CDH11 (Cadherin 11) in Bos taurus

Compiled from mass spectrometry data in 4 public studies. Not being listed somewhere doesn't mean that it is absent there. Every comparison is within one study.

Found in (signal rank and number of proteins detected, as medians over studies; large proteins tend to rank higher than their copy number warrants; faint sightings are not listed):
• testis [#610 of 4400 (1 study)]
• arcuate nucleus [#2000 of 4300 (1 study)]
• myoblasts [#2200 of 4800 (1 study)]

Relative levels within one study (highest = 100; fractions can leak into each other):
• ovarian cortex decellularized extracellular matrix 100, endometrium decellularized extracellular matrix 75, ovarian medulla decellularized extracellular matrix 48, oviduct decellularized extracellular matrix 38

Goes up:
• conventional differentiation medium vs undifferentiated myoblasts in myoblast medium [primary bovine myoblast lines derived from skeletal muscle and expanded in culture]: 1.6-fold (n=2)

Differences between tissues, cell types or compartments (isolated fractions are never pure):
• endometrium vs oviduct [Bos taurus decellularized extracellular matrix]: 2-fold higher (n=10)
• ovarian cortex vs ovarian medulla [Bos taurus decellularized extracellular matrix]: 1.9-fold higher (n=10)